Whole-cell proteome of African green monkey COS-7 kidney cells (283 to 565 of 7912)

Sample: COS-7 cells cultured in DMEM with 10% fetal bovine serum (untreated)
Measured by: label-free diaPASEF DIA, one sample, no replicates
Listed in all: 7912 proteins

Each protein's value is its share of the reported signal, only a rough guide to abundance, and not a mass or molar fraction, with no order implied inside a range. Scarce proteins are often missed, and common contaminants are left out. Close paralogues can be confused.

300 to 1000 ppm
Id,Protein
A0A0D9QUP1,E2 ubiquitin-conjugating enzyme
A0A0D9QXA1,"ATP synthase peripheral stalk subunit d, mitochondrial"
A0A0D9QYA3,NAC-A/B domain-containing protein
A0A0D9R4K6,Signal recognition particle 14 kDa protein
A0A0D9R589,Small ubiquitin-related modifier
A0A0D9R5N0,SAP domain-containing protein
A0A0D9R7C5,small monomeric GTPase
A0A0D9R7U3,Ig-like domain-containing protein
A0A0D9R8P8,Protein DEK
A0A0D9RAQ7,Coiled-coil-helix-coiled-coil-helix domain containing 3
A0A0D9RC20,Annexin
A0A0D9RDB5,Elongin-B
A0A0D9RDK2,Casein kinase II subunit alpha
A0A0D9RG34,RRM domain-containing protein
A0A0D9RHY6,Translocon-associated protein subunit gamma
A0A0D9RJH6,Thiolase N-terminal domain-containing protein
A0A0D9RKP3,E2 ubiquitin-conjugating enzyme
A0A0D9RMR7,Pyruvate kinase
A0A0D9RQM1,Heterogeneous nuclear ribonucleoprotein A3
A0A0D9RS20,peptidylprolyl isomerase
A0A0D9RWY2,Bifunctional purine biosynthesis protein ATIC
A0A0D9RX68,Activated RNA polymerase II transcriptional coactivator p15
A0A0D9S5M6,Interleukin enhancer-binding factor 2
A0A0D9S6R4,Large ribosomal subunit protein uL18
A0A0D9S965,Prothymosin alpha
A0A0D9S9C5,Protein S100
A0A0D9S9G7,Ribosomal protein L37
A0A0D9S9P4,Elongation factor 1-beta
A0A0D9SAB7,Large ribosomal subunit protein uL18
A0A0D9SAE8,SET nuclear proto-oncogene
A0A0D9SAS8,Small ubiquitin-related modifier
A0A0D9SB67,Large ribosomal subunit protein uL15/eL18 domain-containing protein
A0A0D9SBD4,D-dopachrome decarboxylase
A0A0D9SBE5,Large ribosomal subunit protein uL3
A0A0D9SBF5,Elongation factor 1-beta
A0A0D9SC49,IF rod domain-containing protein
A0A0D9SDA4,RRM domain-containing protein
A0A0D9SEF9,Large ribosomal subunit protein eL39
ACADM,"Medium-chain specific acyl-CoA dehydrogenase, mitochondrial"
ACO2,"Aconitate hydratase, mitochondrial"
ACOT7,palmitoyl-CoA hydrolase
ACSL3,long-chain-fatty-acid--CoA ligase
ACTA1,"Actin, cytoplasmic 1"
ACTR3,Actin related protein 3
AHCY,Adenosylhomocysteinase
AK2,"Adenylate kinase 2, mitochondrial"
ALDH1A1,aldehyde dehydrogenase (NAD(+))
ANXA4,Annexin
ANXA6,Annexin
AP2B1,AP complex subunit beta
ARF1,ADP-ribosylation factor
ARF4,ADP-ribosylation factor
ARF5,ADP-ribosylation factor
ASNA1,"Guided entry of tail-anchored proteins factor 3, ATPase"
ATP1B3,Sodium/potassium-transporting ATPase subunit beta
BANF1,Barrier-to-autointegration factor
BUB3,BUB3 mitotic checkpoint protein
CACYBP,Calcyclin-binding protein
CALM1,Calmodulin 1
CAND1,Cullin associated and neddylation dissociated 1
CANX,Calnexin
CAPG,Macrophage-capping protein
CAPRIN1,Cell cycle associated protein 1
CAPZA1,F-actin-capping protein subunit alpha
CAPZA2,F-actin-capping protein subunit alpha
CCT5,T-complex protein 1 subunit epsilon
CD59,CD59 glycoprotein
CD9,Tetraspanin
CDC37,Hsp90 co-chaperone Cdc37
CDK2,Cyclin-dependent kinase 2
CKAP4,Cytoskeleton associated protein 4
CKAP5,Cytoskeleton-associated protein 5
CLIC4,Chloride intracellular channel protein
CMPK1,UMP-CMP kinase
CNP,"2',3'-cyclic-nucleotide 3'-phosphodiesterase"
COPA,Coatomer subunit alpha
CORO1C,Coronin
COX7A2,"Cytochrome c oxidase subunit 7A2, mitochondrial"
CRIP2,Cysteine-rich protein 2
CSE1L,Exportin-2
CSRP1,Cysteine and glycine-rich protein 1
CTNNA1,Catenin alpha-1
CUTA,Protein CutA
CYB5B,Cytochrome b5 type B
DAD1,Dolichyl-diphosphooligosaccharide--protein glycosyltransferase subunit DAD1
DARS1,"Aspartate--tRNA ligase, cytoplasmic"
DAZAP1,DAZ-associated protein 1
DBN1,Drebrin
DDOST,Dolichyl-diphosphooligosaccharide--protein glycosyltransferase 48 kDa subunit
DDX1,ATP-dependent RNA helicase
DDX17,RNA helicase
DDX3Y,RNA helicase
DDX6,Probable ATP-dependent RNA helicase DDX6
DHX15,ATP-dependent RNA helicase DHX15
DNM1L,Dynamin-1-like protein
DNMT1,DNA (cytosine-5)-methyltransferase
DYNC1H1,Cytoplasmic dynein 1 heavy chain 1
DYNLL1,Dynein light chain
EEF1D,Elongation factor 1-delta
EFHD2,EF-hand domain family member D2
EFTUD2,116 kDa U5 small nuclear ribonucleoprotein component
EIF2S1,Eukaryotic translation initiation factor 2 subunit 1
EIF3B,Eukaryotic translation initiation factor 3 subunit B
EIF3C,Eukaryotic translation initiation factor 3 subunit C
EIF4G2,Eukaryotic translation initiation factor 4 gamma 2
ELAVL1,ELAV-like protein
ENO3,Beta-enolase
EPRS1,Bifunctional glutamate/proline--tRNA ligase
ERP29,Endoplasmic reticulum resident protein 29
ETFA,Electron transfer flavoprotein subunit alpha
ETFB,Electron transfer flavoprotein subunit beta
FKBP2,peptidylprolyl isomerase
FLNC,Filamin C
FUBP3,Far upstream element binding protein 3
FUS,RNA-binding protein FUS
G6PD,Glucose-6-phosphate 1-dehydrogenase
GANAB,Neutral alpha-glucosidase AB
GARS1,Glycine--tRNA ligase
GART,Trifunctional purine biosynthetic protein adenosine-3
GDI2,Rab GDP dissociation inhibitor
GLS,glutaminase
GLUD1,"Glutamate dehydrogenase 1, mitochondrial"
GMPS,GMP synthase [glutamine-hydrolyzing]
GNAI2,Guanine nucleotide-binding protein G(i) subunit alpha-2
GNAI3,G protein subunit alpha i3
GNB1,G protein subunit beta 1
GNB4,G protein subunit beta 4
GOT1,Aspartate aminotransferase
GPI,Glucose-6-phosphate isomerase
H1-0,Histone H1.0
H1-4,"H1.4 linker histone, cluster member"
HADHA,"Trifunctional enzyme subunit alpha, mitochondrial"
HADHB,"Trifunctional enzyme subunit beta, mitochondrial"
HDAC2,Histone deacetylase 2
HKDC1,hexokinase
HMGN4,High mobility group nucleosomal binding domain 4
HNRNPA0,Heterogeneous nuclear ribonucleoprotein A0
HNRNPH3,Heterogeneous nuclear ribonucleoprotein H3
HNRNPL,Heterogeneous nuclear ribonucleoprotein L
HNRNPR,Heterogeneous nuclear ribonucleoprotein R
HNRNPUL2,Heterogeneous nuclear ribonucleoprotein U-like protein 2
HP1BP3,Heterochromatin protein 1-binding protein 3
HSP90AA1,Heat shock protein 90 alpha family class A member 1
HSPH1,Heat shock protein 105 kDa
IARS1,"Isoleucine--tRNA ligase, cytoplasmic"
IGF2BP2,Insulin-like growth factor 2 mRNA-binding protein 2
IGF2BP3,Insulin like growth factor 2 mRNA binding protein 3
IMMT,MICOS complex subunit MIC60
IPO5,Importin-5
ITGA3,Integrin alpha-3
ITGB1,Integrin beta
KARS1,Lysine--tRNA ligase
KHSRP,Far upstream element-binding protein 2
KPNA2,Importin subunit alpha
LAMP1,Lysosome-associated membrane glycoprotein 1
LAP3,Cytosol aminopeptidase
LARS1,"Leucine--tRNA ligase, cytoplasmic"
LASP1,LIM and SH3 domain protein 1
LETM1,Mitochondrial proton/calcium exchanger protein
LMNB2,Lamin-B2
LONP1,"Lon protease homolog, mitochondrial"
MAP4,Microtubule-associated protein
MARCKS,Myristoylated alanine-rich C-kinase substrate
MARS1,"Methionine--tRNA ligase, cytoplasmic"
MATR3,Matrin-3
MCM2,DNA replication licensing factor MCM2
MCM3,DNA replication licensing factor MCM3
MCM4,DNA replication licensing factor MCM4
MCM7,DNA replication licensing factor MCM7
MDH1,Malate dehydrogenase
MIF,Macrophage migration inhibitory factor
MLEC,Malectin
MTA2,Metastasis associated 1 family member 2
MTHFD1,"C-1-tetrahydrofolate synthase, cytoplasmic"
MYH10,Myosin-10
MYO1B,Unconventional myosin-Ib
MYO1C,Unconventional myosin-Ic
MYOF,Myoferlin
NAP1L4,Nucleosome assembly protein 1 like 4
NARS1,"Asparagine--tRNA ligase, cytoplasmic"
NDUFA13,NADH dehydrogenase [ubiquinone] 1 alpha subcomplex subunit 13
NME1,Nucleoside diphosphate kinase
NME2,Nucleoside diphosphate kinase
NONO,NOPS domain-containing protein
NOP2,Nucleolar protein 1
NOP56,Nucleolar protein 56
NUDT21,Cleavage and polyadenylation specificity factor subunit 5
OGDH,2-oxoglutarate dehydrogenase complex component E1
OLA1,Obg like ATPase 1
PA2G4,Proliferation-associated 2G4
PABPC4,Polyadenylate-binding protein
PCBD1,Pterin-4-alpha-carbinolamine dehydratase
PCNA,Proliferating cell nuclear antigen
PDIA4,Protein disulfide-isomerase A4
PEDS1,Plasmanylethanolamine desaturase 1
PGRMC2,Progesterone receptor membrane component 2
PPA1,Inorganic pyrophosphatase
PPIF,Peptidyl-prolyl cis-trans isomerase
PRDX4,thioredoxin-dependent peroxiredoxin
PRKCSH,Glucosidase 2 subunit beta
PRKDC,DNA-dependent protein kinase catalytic subunit
PRMT1,type I protein arginine methyltransferase
PSAT1,Phosphoserine aminotransferase
PSIP1,PC4 and SFRS1-interacting protein
PSMA4,Proteasome subunit alpha type
PSMA5,Proteasome subunit alpha type
PSMA7,Proteasome subunit alpha type
PSMB1,Proteasome subunit beta
PSMB2,Proteasome subunit beta
PSMD2,26S proteasome non-ATPase regulatory subunit 2
PSMD8,26S proteasome non-ATPase regulatory subunit 8
PUF60,Poly(U)-binding-splicing factor PUF60
QARS1,Glutamine--tRNA ligase
RAB14,Ras-related protein Rab-14
RAB5C,small monomeric GTPase
RAC1,small monomeric GTPase
RARS1,"Arginine--tRNA ligase, cytoplasmic"
RBM39,RNA binding motif protein 39
RBM8A,RNA-binding protein 8A
RHOA,Ras homolog family member A
RNH1,Ribonuclease inhibitor
RPN1,Dolichyl-diphosphooligosaccharide--protein glycosyltransferase subunit 1
RPN2,Dolichyl-diphosphooligosaccharide--protein glycosyltransferase subunit 2
RPS11,Small ribosomal subunit protein uS17
RPS20,Small ribosomal subunit protein uS10
RRBP1,Ribosome-binding protein 1
RSU1,Ras suppressor protein 1
S100A6,Protein S100
SAP18,Histone deacetylase complex subunit SAP18
SEPTIN2,Septin
SEPTIN7,Septin
SERPINH1,Serpin H1
SF3B1,Splicing factor 3B subunit 1
SF3B3,Splicing factor 3B subunit 3
SHMT2,Serine hydroxymethyltransferase
SKP1,S-phase kinase-associated protein 1
SLC25A3,Solute carrier family 25 member 3
SLC3A2,Solute carrier family 3 member 2
SNRNP200,U5 small nuclear ribonucleoprotein 200 kDa helicase
SNRPA1,Small nuclear ribonucleoprotein polypeptide A'
SNRPD2,Small nuclear ribonucleoprotein Sm D2
SNRPD3,Small nuclear ribonucleoprotein Sm D3
SNU13,NHP2-like protein 1
SPTAN1,"Spectrin alpha chain, non-erythrocytic 1"
SRSF3,Serine/arginine-rich splicing factor 3
SRSF4,Serine and arginine rich splicing factor 4
SRSF6,Serine and arginine rich splicing factor 6
SSB,La ribonucleoprotein
SSBP1,Single-stranded DNA-binding protein
SSR1,Translocon-associated protein subunit alpha
SSR4,Translocon-associated protein subunit delta
SSRP1,FACT complex subunit SSRP1
ST13,ST13 Hsp70 interacting protein
STOML2,"Stomatin-like protein 2, mitochondrial"
STT3B,Dolichyl-diphosphooligosaccharide--protein glycosyltransferase subunit STT3B
SUPT16H,FACT complex subunit
TARS1,threonine--tRNA ligase
TECR,Very-long-chain enoyl-CoA reductase
THBS1,Thrombospondin-1
TKT,Transketolase
TMEM33,Transmembrane protein 33
TMPO,Thymopoietin
TOMM40,Translocase of outer mitochondrial membrane 40
TOP1,DNA topoisomerase I
TOP2B,DNA topoisomerase 2
TRIP13,Pachytene checkpoint protein 2 homolog
TUBA3D,Tubulin alpha chain
TUBB3,Tubulin beta chain
TUBB4A,Tubulin beta chain
TXNDC17,Thioredoxin domain-containing protein 17
UBE2M,NEDD8-conjugating enzyme UBC12
UQCRC1,"Cytochrome b-c1 complex subunit 1, mitochondrial"
USP5,Ubiquitin carboxyl-terminal hydrolase
VAPB,VAMP associated protein B and C
VARS1,Valine--tRNA ligase
VAT1,Synaptic vesicle membrane protein VAT-1 homolog
VCL,Vinculin
VDAC1,Non-selective voltage-gated ion channel VDAC1
VDAC3,Non-selective voltage-gated ion channel VDAC3
VRK1,Serine/threonine-protein kinase VRK1
XRCC5,X-ray repair cross-complementing protein 5
YBX1,Y-box binding protein 1
YWHAQ,14-3-3 domain-containing protein